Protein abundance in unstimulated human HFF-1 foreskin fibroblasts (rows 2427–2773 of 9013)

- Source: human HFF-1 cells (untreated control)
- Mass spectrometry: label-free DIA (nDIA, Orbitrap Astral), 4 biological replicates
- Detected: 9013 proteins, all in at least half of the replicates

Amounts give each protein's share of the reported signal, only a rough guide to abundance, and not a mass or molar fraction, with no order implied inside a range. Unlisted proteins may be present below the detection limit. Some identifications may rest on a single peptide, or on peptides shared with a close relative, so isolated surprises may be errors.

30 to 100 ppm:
symbol,accession,name
AACS,Q86V21,Acetoacetyl-CoA synthetase
AAK1,Q2M2I8,AP2-associated protein kinase 1
ABCC1,P33527,Multidrug resistance-associated protein 1
ABCF3,Q9NUQ8,ATP-binding cassette sub-family F member 3
ABHD12,Q8N2K0,Lysophosphatidylserine lipase ABHD12
ABI1,Q8IZP0,Abl interactor 1
ACP2,P11117,Lysosomal acid phosphatase
ACSL1,P33121,Long-chain-fatty-acid--CoA ligase 1
ACTL6B,O94805,Actin-like protein 6B
ADAM10,O14672,Disintegrin and metalloproteinase domain-containing protein 10
ADD2,P35612,Beta-adducin
ADGB,Q8N7X0,Androglobin
AGFG1,P52594,Arf-GAP domain and FG repeat-containing protein 1
AGL,P35573,Glycogen debranching enzyme
AKT1,P31749,RAC-alpha serine/threonine-protein kinase
ALDH6A1,Q02252,"Methylmalonate-semialdehyde/malonate-semialdehyde dehydrogenase [acylating], mitochondrial"
ANK3,Q12955,Ankyrin-3
APPL1,Q9UKG1,DCC-interacting protein 13-alpha
ARFGEF1,Q9Y6D6,Brefeldin A-inhibited guanine nucleotide-exchange protein 1
ARHGEF1,Q92888,Rho guanine nucleotide exchange factor 1
ARHGEF7,Q14155,Rho guanine nucleotide exchange factor 7
ARL15,Q9NXU5,ADP-ribosylation factor-like protein 15
ARMCX1,Q9P291,Armadillo repeat-containing X-linked protein 1
ARPIN,Q7Z6K5,Arpin
ATG7,O95352,Ubiquitin-like modifier-activating enzyme ATG7
ATP6AP1,Q15904,V-type proton ATPase subunit S1
ATP6V1G2,O95670,V-type proton ATPase subunit G 2
BAIAP2,Q9UQB8,BAR/IMD domain-containing adapter protein 2
BAZ1B,Q9UIG0,Tyrosine-protein kinase BAZ1B
BCAM,P50895,Basal cell adhesion molecule
BCL7B,Q9BQE9,B-cell CLL/lymphoma 7 protein family member B
BLOC1S1,P78537,Biogenesis of lysosome-related organelles complex 1 subunit 1
C11orf54,Q9H0W9,Ester hydrolase C11orf54
CAMK2G,Q13555,Calcium/calmodulin-dependent protein kinase type II subunit gamma
CARS2,Q9HA77,"Probable cysteine--tRNA ligase, mitochondrial"
CCDC83,Q8IWF9,Coiled-coil domain-containing protein 83
CD276,Q5ZPR3,CD276 antigen
CD99L2,Q8TCZ2,CD99 antigen-like protein 2
CDC42BPA,Q5VT25,Serine/threonine-protein kinase MRCK alpha
CDC42SE2,Q9NRR3,CDC42 small effector protein 2
CDH2,P19022,Cadherin-2
CDK2,P24941,Cyclin-dependent kinase 2
CHAMP1,Q96JM3,Chromosome alignment-maintaining phosphoprotein 1
CHD7,Q9P2D1,Chromodomain-helicase-DNA-binding protein 7
CHLSN,Q9BRJ6,Protein cholesin
CHMP4A,Q9BY43,Charged multivesicular body protein 4a
CHORDC1,Q9UHD1,Cysteine and histidine-rich domain-containing protein 1
CHUK,O15111,Inhibitor of nuclear factor kappa-B kinase subunit alpha
CLIP2,Q9UDT6,CAP-Gly domain-containing linker protein 2
CLPP,Q16740,"ATP-dependent Clp protease proteolytic subunit, mitochondrial"
CLPTM1,O96005,Putative lipid scramblase CLPTM1
CNOT3,O75175,CCR4-NOT transcription complex subunit 3
COMMD10,Q9Y6G5,COMM domain-containing protein 10
COQ9,O75208,"Ubiquinone biosynthesis protein COQ9, mitochondrial"
CPS1,P31327,"Carbamoyl-phosphate synthase [ammonia], mitochondrial"
CPSF1,Q10570,Cleavage and polyadenylation specificity factor subunit 1
CRAT,P43155,Carnitine O-acetyltransferase
CRYBG1,Q9Y4K1,Beta/gamma crystallin domain-containing protein 1
CSNK2A2,P19784,Casein kinase II subunit alpha'
CSTF2,P33240,Cleavage stimulation factor subunit 2
CSTF2T,Q9H0L4,Cleavage stimulation factor subunit 2 tau variant
CUL1,Q13616,Cullin-1
CUL5,Q93034,Cullin-5
DAZAP1,Q96EP5,DAZ-associated protein 1
DCPS,Q96C86,m7GpppX diphosphatase
DCTN6,O00399,Dynactin subunit 6
DERA,Q9Y315,Deoxyribose-phosphate aldolase
DFFA,O00273,DNA fragmentation factor subunit alpha
DGKA,P23743,Diacylglycerol kinase alpha
DHRS2,Q13268,"Dehydrogenase/reductase SDR family member 2, mitochondrial"
DNAJA3,Q96EY1,"DnaJ homolog subfamily A member 3, mitochondrial"
DNAJC13,O75165,DnaJ homolog subfamily C member 13
DOCK7,Q96N67,Dedicator of cytokinesis protein 7
DPM3,Q9P2X0,Dolichol-phosphate mannosyltransferase subunit 3
DYNC2H1,Q8NCM8,Cytoplasmic dynein 2 heavy chain 1
DYNLL2,Q96FJ2,"Dynein light chain 2, cytoplasmic"
ECHDC1,Q9NTX5,Ethylmalonyl-CoA decarboxylase
EEF1A2,Q05639,Elongation factor 1-alpha 2
EHBP1,Q8NDI1,EH domain-binding protein 1
EIF2B2,P49770,Translation initiation factor eIF2B subunit beta
ELMO2,Q96JJ3,Engulfment and cell motility protein 2
ELP1,O95163,Elongator complex protein 1
ELP2,Q6IA86,Elongator complex protein 2
EMC3,Q9P0I2,ER membrane protein complex subunit 3
EMC7,Q9NPA0,Endoplasmic reticulum membrane protein complex subunit 7
EPB41L3,Q9Y2J2,Band 4.1-like protein 3
EPHA7,Q15375,Ephrin type-A receptor 7
EPN2,O95208,Epsin-2
ERAP1,Q9NZ08,Endoplasmic reticulum aminopeptidase 1
ERLEC1,Q96DZ1,Endoplasmic reticulum lectin 1
ESRP1,Q6NXG1,Epithelial splicing regulatory protein 1
EXOC1,Q9NV70,Exocyst complex component 1
EXOC8,Q8IYI6,Exocyst complex component 8
FKBP15,Q5T1M5,FK506-binding protein 15
FLAD1,Q8NFF5,FAD synthase
FNDC3A,Q9Y2H6,Fibronectin type-III domain-containing protein 3A
FNTA,P49354,Protein farnesyltransferase/geranylgeranyltransferase type-1 subunit alpha
FOXK1,P85037,Forkhead box protein K1
FOXRED1,Q96CU9,FAD-dependent oxidoreductase domain-containing protein 1
G6PC3,Q9BUM1,Glucose-6-phosphatase 3
GABARAPL1,Q9H0R8,Gamma-aminobutyric acid receptor-associated protein-like 1
GAR1,Q9NY12,H/ACA ribonucleoprotein complex subunit 1
GET4,Q7L5D6,Golgi to ER traffic protein 4 homolog
GLMN,Q92990,Glomulin
GLUL,P15104,Glutamine synthetase
GLYR1,Q49A26,Cytokine-like nuclear factor N-PAC
GMPR2,Q9P2T1,GMP reductase 2
GNA13,Q14344,Guanine nucleotide-binding protein subunit alpha-13
GNG5,P63218,Guanine nucleotide-binding protein G(I)/G(S)/G(O) subunit gamma-5
GOLPH3L,Q9H4A5,Golgi phosphoprotein 3-like
GORASP1,Q9BQQ3,Golgi reassembly-stacking protein 1
GPR107,Q5VW38,Protein GPR107
GSTT2,P0CG29,Glutathione S-transferase theta-2
H1-1,Q02539,Histone H1.1
HACD2,Q6Y1H2,Very-long-chain (3R)-3-hydroxyacyl-CoA dehydratase 2
HIGD1A,Q9Y241,"HIG1 domain family member 1A, mitochondrial"
HMGCL,P35914,"Hydroxymethylglutaryl-CoA lyase, mitochondrial"
HMOX2,P30519,Heme oxygenase 2
HNRNPLL,Q8WVV9,Heterogeneous nuclear ribonucleoprotein L-like
HSD17B11,Q8NBQ5,Estradiol 17-beta-dehydrogenase 11
HTATIP2,Q9BUP3,Protein HTATIP2
IAH1,Q2TAA2,Isoamyl acetate-hydrolyzing esterase 1 homolog
IDH3B,O43837,"Isocitrate dehydrogenase [NAD] subunit beta, mitochondrial"
IER3IP1,Q9Y5U9,Immediate early response 3-interacting protein 1
IFIT3,O14879,Interferon-induced protein with tetratricopeptide repeats 3
IGF2BP1,Q9NZI8,Insulin-like growth factor 2 mRNA-binding protein 1
IKBKG,Q9Y6K9,NF-kappa-B essential modulator
INF2,Q27J81,Inverted formin-2
IRGQ,Q8WZA9,Immunity-related GTPase family Q protein
ISOC2,Q96AB3,Isochorismatase domain-containing protein 2
ITGA6,P23229,Integrin alpha-6
JAM3,Q9BX67,Junctional adhesion molecule C
KCTD1,Q719H9,BTB/POZ domain-containing protein KCTD1
KIF13A,Q9H1H9,Kinesin-like protein KIF13A
KRAS,P01116,GTPase KRas
LARP4B,Q92615,La-related protein 4B
LCLAT1,Q6UWP7,Lysocardiolipin acyltransferase 1
LEMD3,Q9Y2U8,Inner nuclear membrane protein Man1
LPAR1,Q92633,Lysophosphatidic acid receptor 1
LPCAT2,Q7L5N7,Lysophosphatidylcholine acyltransferase 2
LSG1,Q9H089,Large subunit GTPase 1 homolog
LSM1,O15116,U6 snRNA-associated Sm-like protein LSm1
LSM8,O95777,U6 snRNA-associated Sm-like protein LSm8
LUC7L3,O95232,Luc7-like protein 3
MAN2A1,Q16706,Alpha-mannosidase 2
MAN2B1,O00754,Lysosomal alpha-mannosidase
MAP10,Q9P2G4,Microtubule-associated protein 10
MAP1A,P78559,Microtubule-associated protein 1A
MAP1S,Q66K74,Microtubule-associated protein 1S
MAP3K20,Q9NYL2,Mitogen-activated protein kinase kinase kinase 20
MAP7D1,Q3KQU3,MAP7 domain-containing protein 1
MAPK10,P53779,Mitogen-activated protein kinase 10
MBNL1,Q9NR56,Muscleblind-like protein 1
MCCC2,Q9HCC0,"Methylcrotonoyl-CoA carboxylase beta chain, mitochondrial"
MCM7,P33993,DNA replication licensing factor MCM7
MEAK7,Q6P9B6,MTOR-associated protein MEAK7
MEMO1,Q9Y316,Protein MEMO1
MFF,Q9GZY8,Mitochondrial fission factor
MGAT2,Q10469,"Alpha-1,6-mannosyl-glycoprotein 2-beta-N-acetylglucosaminyltransferase"
MPC2,O95563,Mitochondrial pyruvate carrier 2
MRI1,Q9BV20,Methylthioribose-1-phosphate isomerase
MRPL11,Q9Y3B7,Large ribosomal subunit protein uL11m
MRPL18,Q9H0U6,Large ribosomal subunit protein uL18m
MRPL39,Q9NYK5,Large ribosomal subunit protein mL39
MRPL45,Q9BRJ2,Large ribosomal subunit protein mL45
MRPL46,Q9H2W6,Large ribosomal subunit protein mL46
MRPL58,Q14197,Large ribosomal subunit protein mL62
MRPS15,P82914,Small ribosomal subunit protein uS15m
MRPS6,P82932,Small ribosomal subunit protein bS6m
MRPS9,P82933,Small ribosomal subunit protein uS9m
MT-ND3,P03897,NADH-ubiquinone oxidoreductase chain 3
MTPAP,Q9NVV4,"Poly(A) RNA polymerase, mitochondrial"
MTREX,P42285,Exosome RNA helicase MTR4
MVD,P53602,Diphosphomevalonate decarboxylase
MXRA7,P84157,Matrix-remodeling-associated protein 7
MXRA8,Q9BRK3,Matrix remodeling-associated protein 8
MYD88,Q99836,Myeloid differentiation primary response protein MyD88
MYEF2,Q9P2K5,Myelin expression factor 2
MYG1,Q9HB07,MYG1 exonuclease
MYO5A,Q9Y4I1,Unconventional myosin-Va
MYOM1,P52179,Myomesin-1
NAA25,Q14CX7,"N-alpha-acetyltransferase 25, NatB auxiliary subunit"
NDUFA4,O00483,Cytochrome c oxidase subunit NDUFA4
NDUFAB1,O14561,"Acyl carrier protein, mitochondrial"
NDUFB2,O95178,"NADH dehydrogenase [ubiquinone] 1 beta subcomplex subunit 2, mitochondrial"
NDUFS7,O75251,"NADH dehydrogenase [ubiquinone] iron-sulfur protein 7, mitochondrial"
NECAP2,Q9NVZ3,Adaptin ear-binding coat-associated protein 2
NEDD4L,Q96PU5,E3 ubiquitin-protein ligase NEDD4-like
NEMF,O60524,Ribosome quality control complex subunit NEMF
NME3,Q13232,Nucleoside diphosphate kinase 3
NOC3L,Q8WTT2,Nucleolar complex protein 3 homolog
NT5C,Q8TCD5,"5'(3')-deoxyribonucleotidase, cytosolic type"
NT5DC2,Q9H857,5'-nucleotidase domain-containing protein 2
NUDCD1,Q96RS6,NudC domain-containing protein 1
NUDCD2,Q8WVJ2,NudC domain-containing protein 2
NUDT16,Q96DE0,U8 snoRNA-decapping enzyme
NUDT3,O95989,Diphosphoinositol polyphosphate phosphohydrolase 1
NUDT4,Q9NZJ9,Diphosphoinositol polyphosphate phosphohydrolase 2
NUDT4B,A0A024RBG1,Diphosphoinositol polyphosphate phosphohydrolase NUDT4B
NUP62,P37198,Nuclear pore glycoprotein p62
OGA,O60502,Protein O-GlcNAcase
OGFR,Q9NZT2,Opioid growth factor receptor
OGT,O15294,UDP-N-acetylglucosamine--peptide N-acetylglucosaminyltransferase 110 kDa subunit
OPTN,Q96CV9,Optineurin
OSBPL9,Q96SU4,Oxysterol-binding protein-related protein 9
OSTC,Q9NRP0,Oligosaccharyltransferase complex subunit OSTC
OXCT1,P55809,"Succinyl-CoA:3-ketoacid coenzyme A transferase 1, mitochondrial"
PAAF1,Q9BRP4,Proteasomal ATPase-associated factor 1
PACS1,Q6VY07,Phosphofurin acidic cluster sorting protein 1
PAXX,Q9BUH6,Protein PAXX
PCBD1,P61457,Pterin-4-alpha-carbinolamine dehydratase
PDPR,Q8NCN5,"Pyruvate dehydrogenase phosphatase regulatory subunit, mitochondrial"
PDXDC1,Q6P996,Pyridoxal-dependent decarboxylase domain-containing protein 1
PES1,O00541,Pescadillo homolog
PFDN4,Q9NQP4,Prefoldin subunit 4
PGP,A6NDG6,Glycerol-3-phosphate phosphatase
PHLDB1,Q86UU1,Pleckstrin homology-like domain family B member 1
PHLDB2,Q86SQ0,Pleckstrin homology-like domain family B member 2
PIGS,Q96S52,GPI-anchor transamidase component PIGS
PIGT,Q969N2,GPI-anchor transamidase component PIGT
PITPNA,Q00169,Phosphatidylinositol transfer protein alpha isoform
PKN2,Q16513,Serine/threonine-protein kinase N2
PLAA,Q9Y263,Phospholipase A-2-activating protein
PNPLA6,Q8IY17,Patatin-like phospholipase domain-containing protein 6
POLR2A,P24928,DNA-directed RNA polymerase II subunit RPB1
PON2,Q15165,Serum paraoxonase/arylesterase 2
PPM1A,P35813,Protein phosphatase 1A
PPT1,P50897,Palmitoyl-protein thioesterase 1
PRKACA,P17612,cAMP-dependent protein kinase catalytic subunit alpha
PRKCB,P05771,Protein kinase C beta type
PRP4K,Q13523,Serine/threonine-protein kinase PRP4 homolog
PRPSAP2,O60256,Phosphoribosyl pyrophosphate synthase-associated protein 2
PTPN12,Q05209,Tyrosine-protein phosphatase non-receptor type 12
PUS1,Q9Y606,Pseudouridylate synthase 1 homolog
PXDN,Q92626,Peroxidasin homolog
PYCR3,Q53H96,Pyrroline-5-carboxylate reductase 3
QNG1,Q5T6V5,Queuosine 5'-phosphate N-glycosylase/hydrolase
RAB22A,Q9UL26,Ras-related protein Rab-22A
RAB3GAP1,Q15042,Rab3 GTPase-activating protein catalytic subunit
RAB4B,P61018,Ras-related protein Rab-4B
RABEP2,Q9H5N1,Rab GTPase-binding effector protein 2
RABGGTB,P53611,Geranylgeranyl transferase type-2 subunit beta
RABL3,Q5HYI8,Rab-like protein 3
RABL6,Q3YEC7,Rab-like protein 6
RAF1,P04049,RAF proto-oncogene serine/threonine-protein kinase
RAP2A,P10114,Ras-related protein Rap-2a
RAP2B,P61225,Ras-related protein Rap-2b
RARS2,Q5T160,"Probable arginine--tRNA ligase, mitochondrial"
RASA1,P20936,Ras GTPase-activating protein 1
RBBP7,Q16576,Histone-binding protein RBBP7
RBFOX2,O43251,RNA binding protein fox-1 homolog 2
RBM28,Q9NW13,RNA-binding protein 28
RCC2,Q9P258,Protein RCC2
RDH14,Q9HBH5,Retinol dehydrogenase 14
RETSAT,Q6NUM9,"All-trans-retinol 13,14-reductase"
RIDA,P52758,2-iminobutanoate/2-iminopropanoate deaminase
RIPK1,Q13546,Receptor-interacting serine/threonine-protein kinase 1
RNF213,Q63HN8,E3 ubiquitin-protein ligase RNF213
RNPS1,Q15287,RNA-binding protein with serine-rich domain 1
RPL7L1,Q6DKI1,Ribosomal protein uL30-like
RRAGD,Q9NQL2,Ras-related GTP-binding protein D
SCO1,O75880,"Protein SCO1 homolog, mitochondrial"
SCYL2,Q6P3W7,SCY1-like protein 2
SEH1L,Q96EE3,Nucleoporin SEH1
SEPHS1,P49903,"Selenide, water dikinase 1"
SEPTIN4,O43236,Septin-4
SF3B6,Q9Y3B4,Splicing factor 3B subunit 6
SH3GL1,Q99961,Endophilin-A2
SH3GLB2,Q9NR46,Endophilin-B2
SKIC2,Q15477,Superkiller complex protein 2
SKIC3,Q6PGP7,Superkiller complex protein 3
SLAIN2,Q9P270,SLAIN motif-containing protein 2
SLC12A4,Q9UP95,Solute carrier family 12 member 4
SLC25A10,Q9UBX3,Mitochondrial dicarboxylate carrier
SLC25A12,O75746,"Electrogenic aspartate/glutamate antiporter SLC25A12, mitochondrial"
SLC66A3,Q8N755,Solute carrier family 66 member 3
SLC7A2,P52569,Cationic amino acid transporter 2
SMAD1,Q15797,Mothers against decapentaplegic homolog 1
SMAD3,P84022,Mothers against decapentaplegic homolog 3
SMARCA5,O60264,SWI/SNF-related matrix-associated actin-dependent regulator of chromatin subfamily A member 5
SMARCB1,Q12824,SWI/SNF-related matrix-associated actin-dependent regulator of chromatin subfamily B member 1
SMC2,O95347,Structural maintenance of chromosomes protein 2
SMDT1,Q9H4I9,"Essential MCU regulator, mitochondrial"
SPARC,P09486,SPARC
SPART,Q8N0X7,Spartin
SPATS2L,Q9NUQ6,SPATS2-like protein
SPR,P35270,Sepiapterin reductase
SPRYD4,Q8WW59,SPRY domain-containing protein 4
SPTLC1,O15269,Serine palmitoyltransferase 1
SPTLC2,O15270,Serine palmitoyltransferase 2
SRP19,P09132,Signal recognition particle 19 kDa protein
SRPK2,P78362,SRSF protein kinase 2
SSR3,Q9UNL2,Translocon-associated protein subunit gamma
STAM,Q92783,Signal transducing adapter molecule 1
STAT6,P42226,Signal transducer and activator of transcription 6
STK10,O94804,Serine/threonine-protein kinase 10
STK38,Q15208,Serine/threonine-protein kinase 38
STRN3,Q13033,Striatin-3
STX5,Q13190,Syntaxin-5
SUPT5H,O00267,Transcription elongation factor SPT5
SYNE3,Q6ZMZ3,Nesprin-3
SYNPO,Q8N3V7,Synaptopodin
SYVN1,Q86TM6,E3 ubiquitin-protein ligase synoviolin
TACO1,Q9BSH4,Translational activator of cytochrome c oxidase 1
TAOK1,Q7L7X3,Serine/threonine-protein kinase TAO1
TAOK3,Q9H2K8,Serine/threonine-protein kinase TAO3
TAP2,Q03519,Antigen peptide transporter 2
TBCE,Q15813,Tubulin-specific chaperone E
TCIRG1,Q13488,V-type proton ATPase 116 kDa subunit a 3
THOC2,Q8NI27,THO complex subunit 2
THOP1,P52888,Thimet oligopeptidase
THSD4,Q6ZMP0,Thrombospondin type-1 domain-containing protein 4
TIMP3,P35625,Metalloproteinase inhibitor 3
TM9SF1,O15321,Transmembrane 9 superfamily member 1
TMCC2,O75069,Transmembrane and coiled-coil domains protein 2
TMEM65,Q6PI78,Transmembrane protein 65
TMX4,Q9H1E5,Thioredoxin-related transmembrane protein 4
TNPO3,Q9Y5L0,Transportin-3
TNS1,Q9HBL0,Tensin-1
TOLLIP,Q9H0E2,Toll-interacting protein
TOMM22,Q9NS69,Mitochondrial import receptor subunit TOM22 homolog
TOMM5,Q8N4H5,Mitochondrial import receptor subunit TOM5 homolog
TOMM6,Q96B49,Mitochondrial import receptor subunit TOM6 homolog
TRIM16,O95361,Tripartite motif-containing protein 16
TRIM22,Q8IYM9,E3 ubiquitin-protein ligase TRIM22
TRIP13,Q15645,Pachytene checkpoint protein 2 homolog
TRMT10C,Q7L0Y3,tRNA methyltransferase 10 homolog C
TSC22D1,Q15714,TSC22 domain family protein 1
TTC39C,Q8N584,Tetratricopeptide repeat protein 39C
TTC4,O95801,Tetratricopeptide repeat protein 4
TUBG1,P23258,Tubulin gamma-1 chain
TXNRD2,Q9NNW7,"Thioredoxin reductase 2, mitochondrial"
UBE2H,P62256,Ubiquitin-conjugating enzyme E2 H
UBE2Z,Q9H832,Ubiquitin-conjugating enzyme E2 Z
UBE4A,Q14139,Ubiquitin conjugation factor E4 A
UNC119B,A6NIH7,Protein unc-119 homolog B
USP4,Q13107,Ubiquitin carboxyl-terminal hydrolase 4
VAMP7,P51809,Vesicle-associated membrane protein 7
VIPAS39,Q9H9C1,Spermatogenesis-defective protein 39 homolog
WDR11,Q9BZH6,WD repeat-containing protein 11
WDR18,Q9BV38,WD repeat-containing protein 18
WIPF2,Q8TF74,WAS/WASL-interacting protein family member 2
XPO5,Q9HAV4,Exportin-5
XPOT,O43592,Exportin-T
ZC3H12D,A2A288,Probable ribonuclease ZC3H12D
ZC3H14,Q6PJT7,Zinc finger CCCH domain-containing protein 14
ZC3H15,Q8WU90,Zinc finger CCCH domain-containing protein 15